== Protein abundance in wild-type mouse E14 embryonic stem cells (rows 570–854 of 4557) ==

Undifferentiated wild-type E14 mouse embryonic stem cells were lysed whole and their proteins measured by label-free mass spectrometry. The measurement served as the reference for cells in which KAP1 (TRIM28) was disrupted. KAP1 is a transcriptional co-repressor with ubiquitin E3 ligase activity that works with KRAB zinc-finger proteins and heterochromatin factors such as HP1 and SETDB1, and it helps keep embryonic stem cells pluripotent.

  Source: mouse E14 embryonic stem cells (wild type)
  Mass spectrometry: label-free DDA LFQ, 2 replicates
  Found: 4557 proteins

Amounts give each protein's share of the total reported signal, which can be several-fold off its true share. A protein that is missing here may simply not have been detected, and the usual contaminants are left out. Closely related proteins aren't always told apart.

gene,accession,protein name,abundance (ppm)
Ciapin1,Q8WTY4,Anamorsin,280
Ddx46,Q569Z5,Probable ATP-dependent RNA helicase DDX46,280
Ilf2,Q9CXY6,Interleukin enhancer-binding factor 2,280
Utp14a,Q640M1,U3 small nucleolar RNA-associated protein 14 homolog A,280
Atp5pf,P97450,"ATP synthase peripheral stalk subunit F6, mitochondrial",280
Srsf6,Q3TWW8,Serine/arginine-rich splicing factor 6,280
Iqgap1,Q9JKF1,Ras GTPase-activating-like protein IQGAP1,280
Srrt,Q99MR6,Serrate RNA effector molecule homolog,270
Septin9,A2A6U3,Septin-9,270
Tubb6,Q922F4,Tubulin beta-6 chain,270
Capzb,P47757,F-actin-capping protein subunit beta,270
Rab7a,P51150,Ras-related protein Rab-7a,270
Psmb1,O09061,Proteasome subunit beta type-1,270
Cs,Q9CZU6,"Citrate synthase, mitochondrial",270
Glo1,Q9CPU0,Lactoylglutathione lyase,270
Nampt,Q99KQ4,Nicotinamide phosphoribosyltransferase,270
Rpl23,P62830,Large ribosomal subunit protein uL14,270
Ddx6,P54823,Probable ATP-dependent RNA helicase DDX6,270
Nat10,Q8K224,RNA cytidine acetyltransferase,270
Psmd6,Q99JI4,26S proteasome non-ATPase regulatory subunit 6,270
Itgb1,P09055,Integrin beta-1,270
Mapk1,P63085,Mitogen-activated protein kinase 1,270
Cbx5,Q61686,Chromobox protein homolog 5,270
Ide,F6RPJ9,Insulin-degrading enzyme,270
Rps26,P62855,Small ribosomal subunit protein eS26,260
Dnmt1,P13864,DNA (cytosine-5)-methyltransferase 1,260
Adk,P55264,Adenosine kinase,260
Qars1,Q8BML9,Glutamine--tRNA ligase,260
Eif3k,Q9DBZ5,Eukaryotic translation initiation factor 3 subunit K,260
Cdv3,Q4VAA2,Protein CDV3,260
Ass1,P16460,Argininosuccinate synthase,260
Abcf1,Q6P542,ATP-binding cassette sub-family F member 1,260
Pfas,Q5SUR0,Phosphoribosylformylglycinamidine synthase,260
Tpm4,Q6IRU2,Tropomyosin alpha-4 chain,260
Fscn1,Q61553,Fascin,260
Smu1,Q3UKJ7,WD40 repeat-containing protein SMU1,260
Dnm1l,Q8K1M6,Dynamin-1-like protein,260
Myef2,Q8C854,Myelin expression factor 2,260
Dis3,Q9CSH3,Exosome complex exonuclease RRP44,260
Gtf2i,Q3UHU8,General transcription factor II-I,260
Psme1,G3UXZ5,Proteasome activator complex subunit 1,260
Acot9,Q9R0X4,"Acyl-coenzyme A thioesterase 9, mitochondrial",260
Copb1,Q9JIF7,Coatomer subunit beta,260
Gemin5,A2AFQ9,Gem-associated protein 5,260
Pnp,Q543K9,Purine nucleoside phosphorylase,260
Dhx15,O35286,ATP-dependent RNA helicase DHX15,260
Map1b,P14873,Microtubule-associated protein 1B,260
Csnk2a1,Q60737,Casein kinase II subunit alpha,260
Khdrbs1,Q60749,"KH domain-containing, RNA-binding, signal transduction-associated protein 1",260
Get3,O54984,ATPase GET3,250
Ybx1,P62960,Y-box-binding protein 1,250
Eif4b,Q8BGD9,Eukaryotic translation initiation factor 4B,250
Rhoa,Q9QUI0,Transforming protein RhoA,250
Wdr1,O88342,WD repeat-containing protein 1,250
Map4,P27546,Microtubule-associated protein 4,250
Mrpl12,Q9DB15,Large ribosomal subunit protein bL12m,250
Wdr12,Q9JJA4,Ribosome biogenesis protein WDR12,250
Utp20,E9QK83,Small subunit processome component 20 homolog,250
Eif1,P48024,Eukaryotic translation initiation factor 1,250
Vapa,Q9WV55,Vesicle-associated membrane protein-associated protein A,250
Psma3,O70435,Proteasome subunit alpha type-3,250
Dkc1,Q9ESX5,H/ACA ribonucleoprotein complex subunit DKC1,250
Sf1,E9Q4Q2,Splicing factor 1,250
Nup98,A0A1B0GSX7,Nuclear pore complex protein Nup98-Nup96,240
Edf1,Q9JMG1,Endothelial differentiation-related factor 1,240
Ik,Q9Z1M8,Protein Red,240
Nsfl1c,Q9CZ44,NSFL1 cofactor p47,240
Prrc2c,S4R2J9,Protein PRRC2C,240
Ddx42,Q810A7,ATP-dependent RNA helicase DDX42,240
Grpel1,Q99LP6,"GrpE protein homolog 1, mitochondrial",240
Rbm39,Q8VH51,RNA-binding protein 39,240
Plaa,P27612,Phospholipase A-2-activating protein,240
Casp3,P70677,Caspase-3,240
Pafah1b1,P63005,Platelet-activating factor acetylhydrolase IB subunit beta,240
Arf1,P84078,ADP-ribosylation factor 1,240
Magoh,P61327,Protein mago nashi homolog,240
Mtap,Q9CQ65,S-methyl-5'-thioadenosine phosphorylase,240
Hmgcs1,Q8JZK9,"Hydroxymethylglutaryl-CoA synthase, cytoplasmic",240
Mthfd2,P18155,"Bifunctional methylenetetrahydrofolate dehydrogenase/cyclohydrolase, mitochondrial",240
Gstp1,P19157,Glutathione S-transferase P 1,240
Copb2,O55029,Coatomer subunit beta',240
Anln,Q8K298,Anillin,240
Lmnb2,A0A0R4J0Q5,Lamin-B2,230
Nifk,Q91VE6,MKI67 FHA domain-interacting nucleolar phosphoprotein,230
Snrpa1,P57784,U2 small nuclear ribonucleoprotein A',230
Ctps1,P70698,CTP synthase 1,230
Upf1,Q9EPU0,Regulator of nonsense transcripts 1,230
Nup62,Q63850,Nuclear pore glycoprotein p62,230
Cops2,P61202,COP9 signalosome complex subunit 2,230
Dek,Q7TNV0,Protein DEK,230
Wdr43,Q6ZQL4,WD repeat-containing protein 43,230
Pds5a,Q6A026,Sister chromatid cohesion protein PDS5 homolog A,230
Kif5b,Q61768,Kinesin-1 heavy chain,230
Tcerg1,Q8CGF7,Transcription elongation regulator 1,230
Hars1,Q61035,"Histidine--tRNA ligase, cytoplasmic",230
Srp72,F8VQC1,Signal recognition particle subunit SRP72,230
Impact,O55091,Protein IMPACT,230
Larp1,Z4YJT3,La-related protein 1,230
Tubb2b,Q9CWF2,Tubulin beta-2B chain,230
Atxn10,P28658,Ataxin-10,230
Tra2b,F8WJG3,Transformer-2 protein homolog beta,230
Psmd2,Q8VDM4,26S proteasome non-ATPase regulatory subunit 2,230
Fabp5,Q05816,Fatty acid-binding protein 5,230
Krt19,P19001,"Keratin, type I cytoskeletal 19",230
Prps1l1,Q8C5R8,ribose-phosphate diphosphokinase,230
Ehd1,Q9WVK4,EH domain-containing protein 1,230
Tomm70,Q9CZW5,Mitochondrial import receptor subunit TOM70,230
Ddx27,Q921N6,Probable ATP-dependent RNA helicase DDX27,230
Gcn1,E9PVA8,Stalled ribosome sensor GCN1,220
Ebna1bp2,Q9D903,Probable rRNA-processing protein EBP2,220
Srsf5,O35326,Serine/arginine-rich splicing factor 5,220
Stmn1,P54227,Stathmin,220
Dnajc7,Q9QYI3,DnaJ homolog subfamily C member 7,220
Pdhb,Q9D051,"Pyruvate dehydrogenase E1 component subunit beta, mitochondrial",220
Lasp1,Q61792,LIM and SH3 domain protein 1,220
Kpna3,O35344,Importin subunit alpha-4,220
Usp9x,Q4FE56,Ubiquitin carboxyl-terminal hydrolase,220
Wars1,P32921,"Tryptophan--tRNA ligase, cytoplasmic",220
Hadha,Q8BMS1,"Trifunctional enzyme subunit alpha, mitochondrial",220
Pdcd5,P56812,Programmed cell death protein 5,220
Ak2,Q9WTP6,"Adenylate kinase 2, mitochondrial",220
Dld,O08749,"Dihydrolipoyl dehydrogenase, mitochondrial",220
Copa,F8WHL2,Coatomer subunit alpha,220
Rbm8a,Q9CWZ3,RNA-binding protein 8A,220
Anp32e,P97822,Acidic leucine-rich nuclear phosphoprotein 32 family member E,220
Flnc,Q8VHX6,Filamin-C,220
Macroh2a1,Q9QZQ8,Core histone macro-H2A.1,220
Ncapd2,A0A0R4J0H7,Condensin complex subunit 1,220
Cyb5b,Q9CQX2,Cytochrome b5 type B,220
Hnrnpr,Q8VHM5,Heterogeneous nuclear ribonucleoprotein Q,220
Akap8,Q9DBR0,A-kinase anchor protein 8,210
Elp1,Q7TT37,Elongator complex protein 1,210
Septin2,P42208,Septin-2,210
Fubp3,A2AJ72,Far upstream element (FUSE) binding protein 3,210
Acadm,P45952,"Medium-chain specific acyl-CoA dehydrogenase, mitochondrial",210
Znf207,Q9JMD0,BUB3-interacting and GLEBS motif-containing protein ZNF207,210
Nans,Q99J77,N-acetylneuraminate-9-phosphate synthase,210
Prpf3,Q922U1,U4/U6 small nuclear ribonucleoprotein Prp3,210
Dpp3,Q99KK7,Dipeptidyl peptidase 3,210
Aldh9a1,Q9JLJ2,4-trimethylaminobutyraldehyde dehydrogenase,210
Fau,A0A494B9Z0,40S ribosomal protein S30,210
Xrcc5,P27641,X-ray repair cross-complementing protein 5,210
Paat,Q9D2Q3,ATPase PAAT,210
Usp5,Q3U4W8,Ubiquitin carboxyl-terminal hydrolase,210
Mphosph10,Q810V0,U3 small nucleolar ribonucleoprotein protein MPP10,210
Ddx19a,Q61655,ATP-dependent RNA helicase DDX19A,210
Septin11,A0A0J9YTY0,Septin-11,210
Nsf,P46460,Vesicle-fusing ATPase,210
Anxa2,P07356,Annexin A2,210
Rrbp1,A2AVJ7,Ribosome-binding protein 1,210
Manf,Q80ZP8,Mesencephalic astrocyte-derived neurotrophic factor,210
Tpp2,Q64514,Tripeptidyl-peptidase 2,210
Pfdn1,Q9CQF7,Prefoldin subunit 1,210
Supt5h,O55201,Transcription elongation factor SPT5,210
Dut,Q9CQ43,Deoxyuridine 5'-triphosphate nucleotidohydrolase,210
Srp68,Q8BMA6,Signal recognition particle subunit SRP68,200
Isyna1,Q9JHU9,Inositol-3-phosphate synthase 1,200
Idh1,O88844,Isocitrate dehydrogenase [NADP] cytoplasmic,200
Eif4e,P63073,Eukaryotic translation initiation factor 4E,200
Copg1,Q9QZE5,Coatomer subunit gamma-1,200
Hmmr,Q00547,Hyaluronan mediated motility receptor,200
Cox6c,Q9CPQ1,Cytochrome c oxidase subunit 6C,200
Ogdh,Q60597,2-oxoglutarate dehydrogenase complex component E1,200
Akr1a1,Q9JII6,Aldo-keto reductase family 1 member A1,200
Heatr1,G3X9B1,HEAT repeat-containing protein 1,200
Atp5c1,Q8C2Q8,ATP synthase subunit gamma,200
Marcksl1,P28667,MARCKS-related protein,200
Usp10,P52479,Ubiquitin carboxyl-terminal hydrolase 10,190
Aifm1,Q9Z0X1,"Apoptosis-inducing factor 1, mitochondrial",190
Pdcd6ip,Q9WU78,Programmed cell death 6-interacting protein,190
Bcat1,P24288,"Branched-chain-amino-acid aminotransferase, cytosolic",190
Bms1,Q6PGF5,"BMS1 homolog, ribosome assembly protein (Yeast)",190
Snw1,A0A0B4J1E2,SNW domain-containing protein 1,190
Cdc42,P60766,Cell division control protein 42 homolog,190
Tmsb4x,P20065,Thymosin beta-4,190
Hcfc1,Q61191,Host cell factor 1,190
Srsf2,Q62093,Serine/arginine-rich splicing factor 2,190
Wdr3,Q8BHB4,WD repeat-containing protein 3,190
Mat2b,Q99LB6,Methionine adenosyltransferase 2 subunit beta,190
Atpif1,E9PV44,"ATPase inhibitor, mitochondrial",190
Pitrm1,Q8K411,"Presequence protease, mitochondrial",190
Hells,Q60848,Lymphocyte-specific helicase,190
Srsf7,A0A3Q4EH04,Serine/arginine-rich splicing factor 7,190
Cbr1,P48758,Carbonyl reductase [NADPH] 1,190
Tjp1,B9EHJ3,Tight junction protein ZO-1,190
Eif4h,Q9WUK2,Eukaryotic translation initiation factor 4H,190
Gldc,Q91W43,"Glycine dehydrogenase (decarboxylating), mitochondrial",190
Psmd8,Q9CX56,26S proteasome non-ATPase regulatory subunit 8,190
Atp5me,Q06185,"ATP synthase F(0) complex subunit e, mitochondrial",190
Prmt5,Q8CIG8,Protein arginine N-methyltransferase 5,190
Ubap2,A2AMY5,Ubiquitin-associated protein 2,190
RTRAF,Q9CQE8,"RNA transcription, translation and transport factor protein",190
Uqcrb,Q9CQB4,Cytochrome b-c1 complex subunit 7,180
Drg1,P32233,Developmentally-regulated GTP-binding protein 1,180
Pdlim1,O70400,PDZ and LIM domain protein 1,180
Ogt,Q8CGY8,UDP-N-acetylglucosamine--peptide N-acetylglucosaminyltransferase 110 kDa subunit,180
Lsm2,O35900,U6 snRNA-associated Sm-like protein LSm2,180
Cox5a,P12787,"Cytochrome c oxidase subunit 5A, mitochondrial",180
Kiaa0020,A0A0N4SUH4,Pumilio domain-containing protein KIAA0020,180
Celf1,P28659,CUGBP Elav-like family member 1,180
Rrp1b,Q91YK2,Ribosomal RNA processing protein 1 homolog B,180
Hmox1,P14901,Heme oxygenase 1,180
Ctnnd1,P30999,Catenin delta-1,180
Nudt5,Q9JKX6,ADP-sugar pyrophosphatase,180
Acot7,Q91V12,Cytosolic acyl coenzyme A thioester hydrolase,180
Luc7l3,Q5SUF2,Luc7-like protein 3,180
Eif3f,Q9DCH4,Eukaryotic translation initiation factor 3 subunit F,180
Supt6h,Q62383,Transcription elongation factor SPT6,180
Ash2l,E9PU93,Set1/Ash2 histone methyltransferase complex subunit ASH2,180
Luc7l,A0A0R4J047,Putative RNA-binding protein Luc7-like 1,180
Prps1l3,G3UXL2,Ribose-phosphate pyrophosphokinase 1,170
Ppp1r12a,Q9DBR7,Protein phosphatase 1 regulatory subunit 12A,170
Cyb5a,G5E850,Cytochrome b5,170
Rad50,Q5SV02,DNA repair protein RAD50,170
Cndp2,Q9D1A2,Cytosolic non-specific dipeptidase,170
Ppp2r2a,Q6P1F6,Serine/threonine-protein phosphatase 2A 55 kDa regulatory subunit B alpha isoform,170
Pfkl,P12382,"ATP-dependent 6-phosphofructokinase, liver type",170
Elac2,Q80Y81,Zinc phosphodiesterase ELAC protein 2,170
Cox5b,Q9D881,"Cytochrome c oxidase subunit 5B, mitochondrial",170
Nup155,A0A2R8VHH1,Nuclear pore complex protein Nup155,170
Dynll1,P63168,"Dynein light chain 1, cytoplasmic",170
Etfb,Q9DCW4,Electron transfer flavoprotein subunit beta,170
Jpt2,Q6PGH2,Jupiter microtubule associated homolog 2,170
Xrcc6,A0A0R4J187,X-ray repair cross-complementing protein 6,170
Pitpnb,Q8JZZ5,Phosphatidylinositol transfer protein beta isoform,170
Ube2l3,P68037,Ubiquitin-conjugating enzyme E2 L3,170
Rnmt,Q9D0L8,mRNA cap guanine-N(7) methyltransferase,170
Suclg2,Q9Z2I8,"Succinate--CoA ligase [GDP-forming] subunit beta, mitochondrial",170
Nup133,Q8R0G9,Nuclear pore complex protein Nup133,170
Naa10,B1AUY7,N-alpha-acetyltransferase 10,170
Rad23b,P54728,UV excision repair protein RAD23 homolog B,170
Tagln,P37804,Transgelin,170
Uchl5,Q9WUP7,Ubiquitin carboxyl-terminal hydrolase isozyme L5,170
Nufip2,Q5F2E7,FMR1-interacting protein NUFIP2,170
Idh3b,Q91VA7,Isocitrate dehydrogenase,170
Cttn,Q60598,Src substrate cortactin,170
Btf3l4,Q9CQH7,Transcription factor BTF3 homolog 4,170
Smarcad1,Q04692,SWI/SNF-related matrix-associated actin-dependent regulator of chromatin subfamily A containing DEAD/H box 1,170
Atp6v1b2,P62814,"V-type proton ATPase subunit B, brain isoform",170
Nup153,E9Q3G8,Nuclear pore complex protein Nup153,170
Rps6ka1,E9PWV3,Ribosomal protein S6 kinase,170
Clta,B1AWE0,Clathrin light chain A,170
Acat2,Q8CAY6,"Acetyl-CoA acetyltransferase, cytosolic",170
Lonp1,Q8CGK3,"Lon protease homolog, mitochondrial",170
S100a6,P14069,Protein S100-A6,170
Pak2,Q8CIN4,Serine/threonine-protein kinase PAK 2,170
Snrnp40,Q6PE01,U5 small nuclear ribonucleoprotein 40 kDa protein,160
Apex1,P28352,DNA repair nuclease/redox regulator APEX1,160
Tsr1,Q5SWD9,Pre-rRNA-processing protein TSR1 homolog,160
Hat1,Q8BY71,Histone acetyltransferase type B catalytic subunit,160
Nop14,Q8R3N1,Nucleolar protein 14,160
Prpsap2,Q8R574,Phosphoribosyl pyrophosphate synthase-associated protein 2,160
Cops5,O35864,COP9 signalosome complex subunit 5,160
Dnmt3l,Q9CWR8,DNA (cytosine-5)-methyltransferase 3-like,160
Ndufs1,Q91VD9,"NADH-ubiquinone oxidoreductase 75 kDa subunit, mitochondrial",160
Idi1,P58044,Isopentenyl-diphosphate Delta-isomerase 1,160
Uchl1,Q9R0P9,Ubiquitin carboxyl-terminal hydrolase isozyme L1,160
Pabpn1,G3UY42,Polyadenylate-binding protein 2,160
Aldh18a1,Q9Z110,Delta-1-pyrroline-5-carboxylate synthase,160
Itpa,Q9D892,Inosine triphosphate pyrophosphatase,160
Psmd4,O35226,26S proteasome non-ATPase regulatory subunit 4,160
Psap,E9PZ00,Prosaposin,160
Acin1,Q9JIX8,Apoptotic chromatin condensation inducer in the nucleus,160
U2surp,Q6NV83,U2 snRNP-associated SURP motif-containing protein,160
Cebpz,P53569,CCAAT/enhancer-binding protein zeta,160
Pycr2,Q922Q4,Pyrroline-5-carboxylate reductase 2,160
Pfdn5,Q9WU28,Prefoldin subunit 5,160
Atad3a,Q925I1,ATPase family AAA domain-containing protein 3A,160
Lrpap1,P55302,Alpha-2-macroglobulin receptor-associated protein,160
Ube2k,P61087,Ubiquitin-conjugating enzyme E2 K,160
Huwe1,A2AFQ0,E3 ubiquitin-protein ligase HUWE1,160
Gps1,Q3MIA8,COP9 signalosome complex subunit 1,160
Snrpa,Q62189,U1 small nuclear ribonucleoprotein A,160
Trip12,A0A087WNZ7,E3 ubiquitin-protein ligase TRIP12,160
Capza1,P47753,F-actin-capping protein subunit alpha-1,160
Txndc17,Q9CQM5,Thioredoxin domain-containing protein 17,160
Lamc1,F8VQJ3,Laminin subunit gamma-1,160
Tpd52l2,A2AUD5,Tumor protein D54,160
Luc7l2,Q7TNC4,Putative RNA-binding protein Luc7-like 2,160
Rpl29,P47915,Large ribosomal subunit protein eL29,160
Sucla2,Q9Z2I9,"Succinate--CoA ligase [ADP-forming] subunit beta, mitochondrial",160
Sf3b4,Q8QZY9,Splicing factor 3B subunit 4,160
Sept11,A0A0J9YTY0,Septin-11,160
Chordc1,Q9D1P4,Cysteine and histidine-rich domain-containing protein 1,160
Safb,S4R1M2,Scaffold attachment factor B1,160